**Homo sapiens NCAN, Neurocan core protein [O14594]**

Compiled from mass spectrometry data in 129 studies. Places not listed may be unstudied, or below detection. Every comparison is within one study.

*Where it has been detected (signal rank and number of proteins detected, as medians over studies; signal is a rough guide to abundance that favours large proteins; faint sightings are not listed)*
CA1 region of hippocampus | rank 85 of 5300 (1 study)
hippocampal graft (Homo sapiens with Mus musculus) | rank 120 of 7600 (1 study)
perirhinal cortex | rank 120 of 4900 (1 study)
motor cortex | rank 95 of 3000 (1 study)
entorhinal cortex | rank 120 of 4800 (1 study)
premotor cortex | rank 130 of 3700 (1 study)
spinal cord | rank 64 of 820 (1 study)
brain | rank 180 of 4500 (4 studies, 120 to 460)
cerebral cortex | rank 260 of 4600 (6 studies, 130 to 370)
subplate | rank 110 of 830 (1 study)
hippocampus | rank 260 of 4100 (4 studies, 110 to 380)
temporal cortex | rank 290 of 4800 (2 studies, 240 to 340)
amygdala | rank 170 of 1700 (1 study)
striatum | rank 130 of 840 (1 study)
frontal cortex | rank 300 of 3500 (6 studies, 200 to 500)
dentate gyrus | rank 370 of 4900 (1 study)
sensorimotor cortex | rank 310 of 3200 (1 study)
cerebrospinal fluid | rank 160 of 740 (30 studies, middle half 120 to 190)
middle temporal gyrus | rank 340 of 3200 (1 study)
glioblastoma | rank 250 of 1800 (3 studies, 180 to 500)
dorsal subventricular zone | rank 170 of 770 (1 study)
cerebellar white matter | rank 200 of 890 (1 study)
urine | rank 320 of 2200 (3 studies, 320 to 900)
white matter | rank 350 of 2600 (5 studies, 100 to 1200)
olfactory bulb | rank 400 of 3000 (2 studies, 360 to 430)
high-grade glioma | rank 440 of 3500 (2 studies, 360 to 520)
lateral ganglionic eminence | rank 210 of 770 (1 study)
occipital cortex | rank 470 of 3800 (1 study)
parietal cortex | rank 460 of 3700 (1 study)
temporal lobe | rank 510 of 3800 (1 study)
cerebellar cortex | rank 260 of 790 (1 study)
brainstem | rank 620 of 4000 (1 study)
substantia nigra | rank 820 of 5000 (2 studies, 570 to 1100)
dorsolateral prefrontal cortex | rank 640 of 2800 (1 study)
prefrontal cortex | rank 500 of 1600 (3 studies, 190 to 770)
vitreous humor | rank 320 of 640 (3 studies, 230 to 350)
brain parenchyma | rank 300 of 570 (1 study)
frontal lobe | rank 700 of 3000 (1 study)
medial ganglionic eminence | rank 360 of 760 (1 study)
medulla oblongata | rank 730 of 2900 (1 study)
cerebellum | rank 960 of 3700 (5 studies, 610 to 1900)
skeletal muscle organoids | rank 580 of 920 (1 study)
medulloblastoma tumor | rank 1900 of 8300 (1 study)
midbrain organoids | rank 1000 of 2500 (1 study)
Purkinje cells | rank 1300 of 3400 (1 study)
meninges | rank 1200 of 2800 (2 studies, 360 to 2000)
cortical organoids | rank 1700 of 4900 (3 studies, 460 to 2500)
glioblastoma tumor | rank 1400 of 3100 (1 study)
induced neurons | rank 2000 of 6500 (2 studies, 1200 to 2900)
Merkel cell carcinoma xenograft tumor (Homo sapiens with Mus musculus) | rank 3100 of 11000 (1 study)
cerebral organoids | rank 2400 of 6100 (5 studies, 140 to 3600)
differentiated neural progenitor cells | rank 2400 of 5900 (1 study)
brain organoids (Homo sapiens with Oropouche virus) | rank 2400 of 5200 (1 study)
medulloblastoma | rank 3300 of 7700 (2 studies, 1800 to 4700)
telencephalic organoids | rank 3100 of 5900 (1 study)
breast tumor | rank 3400 of 6700 (1 study)
iPSC-derived neural cells | rank 4000 of 8300 (1 study)
iPSC-derived neurons | rank 4500 of 8200 (2 studies, 4100 to 5000)
lung | rank 4800 of 8800 (1 study)
iPSC-derived dopaminergic neurons | rank 5300 of 8800 (1 study)
iPSC-derived neuronal cells | rank 5300 of 7600 (1 study)

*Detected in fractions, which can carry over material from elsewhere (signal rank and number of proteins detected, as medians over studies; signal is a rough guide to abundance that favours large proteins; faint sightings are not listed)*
prefrontal cortex, small extracellular vesicles | rank 5 of 510 (1 study)
cingulate gyrus, sarkosyl-insoluble fraction | rank 17 of 1100 (1 study)
angular gyrus, Sarkosyl-soluble fraction | rank 150 of 4000 (1 study)
Brodmann area 39 cortex, sarkosyl-insoluble fraction | rank 85 of 1200 (1 study)
white matter, extracellular vesicles | rank 250 of 3500 (1 study)
angular gyrus, sarkosyl-insoluble fraction | rank 380 of 7500 (1 study)
cerebrospinal fluid, extracellular vesicles | rank 160 of 1300 (1 study)
hippocampus, lysis buffer extract | rank 300 of 4300 (1 study)
NB-19 cells, culture medium | rank 130 of 750 (1 study)
cerebrospinal fluid, depleted of abundant proteins | rank 130 of 750 (3 studies, 100 to 150)
Kelly cells, culture medium | rank 130 of 690 (1 study)
cerebral cortex, synaptoneurosomes | rank 420 of 5400 (1 study)
hippocampus, RIPA buffer extract | rank 370 of 4200 (1 study)
prefrontal cortex, large extracellular vesicles | rank 190 of 1100 (1 study)
cerebrospinal fluid, bead-enriched fraction | rank 190 of 880 (1 study)
subventricular zone, extracellular matrix | rank 190 of 700 (1 study)
cerebral cortex, microvessels | rank 560 of 6100 (1 study)
frontal cortex, aggregate-depleted supernatant | rank 300 of 1500 (1 study)
cerebral organoids, extracellular vesicles | rank 320 of 1300 (1 study)
middle frontal gyrus, membranes | rank 460 of 1700 (1 study)
brain, extracellular vesicles | rank 650 of 2400 (2 studies, 300 to 1000)
retina, lysis buffer extract | rank 930 of 4400 (1 study)
fetal cortex cerebroids, cellular CHAPS-soluble fraction | rank 740 of 2700 (1 study)
retina, RIPA buffer extract | rank 1100 of 4600 (1 study)

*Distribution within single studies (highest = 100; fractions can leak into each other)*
HCC1569 cells 100, BT-549 cells 12, HCC1937 cells 10, HCC1954 cells 9, down to SK-BR-3 cells 7
spinal cord 100, striatum 43, subplate 41, cerebral cortex 33, down to medial ganglionic eminence 17

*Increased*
amniotic fluid supernatant from human fetal pregnancies | myelomeningocele vs healthy fetuses | quantified only in myelomeningocele (n=18)
brain microvessels isolated from post-mortem human cortex | development group (neonates and infants) vs children and adults | 2× (n=10)
human cerebral organoids derived from stem cells | day 43 vs day 0 of differentiation | 1.6× (n=4)
human cerebral organoids derived from stem cells | day 70 vs day 0 of differentiation | 1.8× (n=4)
human cerebral organoids derived from stem cells | day 120 vs day 0 of differentiation | 1.9× (n=4)
10-week cortical organoids differentiated from human induced pluripotent stem cells vs human induced pluripotent stem cells (UCLiOO017-A-1 line) | cortical organoids (IDMA medium) vs undifferentiated iPSCs | quantified only in IDMA organoid (n=3)
10-week cortical organoids differentiated from human induced pluripotent stem cells vs human induced pluripotent stem cells (UCLiOO017-A-1 line) | cortical organoids (BrainPhys medium) vs undifferentiated iPSCs | quantified only in BrainPhys organoid (n=3)
human neural stem cells differentiated in culture for 14 days vs human neural stem cells in culture | 14 days of differentiation (PBS) vs undifferentiated | 2.3× (n=3)
embryoid bodies differentiated from human H9 embryonic stem cells vs human H9 embryonic stem cells | embryoid body differentiation vs undifferentiated stem cells | 2.5× (n=3)
human hiPSC-derived Ngn2-induced neurons vs human hiPSCs | Ngn2-induced neurons (18 days) vs hiPSCs | 22× (n=2)
human iPSC-derived cells carrying doxycycline-inducible NGN2, cultured feeder-free | day 7 of neuronal induction vs undifferentiated iPSCs | quantified only in Day 7 neurons (n=3)
human iPSC-derived cells carrying doxycycline-inducible NGN2, cultured feeder-free | day 14 of neuronal induction vs undifferentiated iPSCs | quantified only in Day 14 neurons (n=3)
human KOLF2.1J iPSCs differentiated into neurons in culture | day 3 of neuronal differentiation vs undifferentiated iPSCs | 4.7× (n=5)
human KOLF2.1J iPSCs differentiated into neurons in culture | day 7 of neuronal differentiation vs undifferentiated iPSCs | 8.7× (n=5)
human KOLF2.1J iPSCs differentiated into neurons in culture | day 10 of neuronal differentiation vs undifferentiated iPSCs | 7.8× (n=5)
human KOLF2.1J iPSCs differentiated into neurons in culture | day 14 of neuronal differentiation vs undifferentiated iPSCs | 10× (n=5); this study has 2 more such comparisons
human iPSC-derived (KOLF2.1J) neurons differentiated for 21 days | H1N1 (MOI 5, 5 days) vs mock infection | 1.5× (n=3)
human LUHMES cells differentiated towards neurons in culture | day 15 of differentiation vs day 0, wild type | quantified only in WT day 15 (n=3)
human ReNcell neural stem cells differentiated into neurons | day 3 vs day 0 of neuronal induction, 2D culture | 7.6× (n=2)
human ReNcell neural stem cells differentiated into neurons | day 8 vs day 0 of neuronal induction, 2D culture | 6.4× (n=2)
human ReNcell neural stem cells differentiated into neurons | day 18 vs day 0 of neuronal induction, 2D culture | 7.2× (n=2)
human ReNcell neural stem cells differentiated into neurons | day 3 vs day 0 of neuronal induction, 3D culture | 9.8× (n=2); this study has 2 more such comparisons
intact dorsal forebrain-enriched telencephalic organoids grown from human H9 embryonic stem cells | day 60 vs day 40 | 1.4× (n=3)
intact dorsal forebrain-enriched telencephalic organoids grown from human H9 embryonic stem cells | day 90 vs day 60 | 1.3× (n=3)

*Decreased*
brain organoids derived from human induced pluripotent stem cells | prototypic OROV BeAn infection vs mock | 4.5× (n=3)
brain organoids derived from human induced pluripotent stem cells | novel reassortant OROV infection vs mock | 3.4× (n=3)
laser-microdissected formalin-fixed post-mortem human brain tissue | MS chronic inactive lesion vs control white matter | 5.1× (n=3)

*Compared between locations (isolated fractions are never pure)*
extracellular vesicles isolated by density gradient from postmortem brain tissue of individuals with Alzheimer's disease | density fraction 8 vs fraction 1 | 2.1× higher (n=5)
cortical brain tissue of healthy adult humans | isolated cerebral vessels vs bulk cortical tissue | 13× lower (n=4)
Homo sapiens prefrontal cortex | large EVs vs small EVs, both from non-demented controls | 59× lower (n=3, technical repeats)
formalin-fixed paraffin-embedded mid-gestation human fetal brain tissue (14-16 gestational weeks) | spinal cord vs cerebral cortex | 2.8× higher (n=6)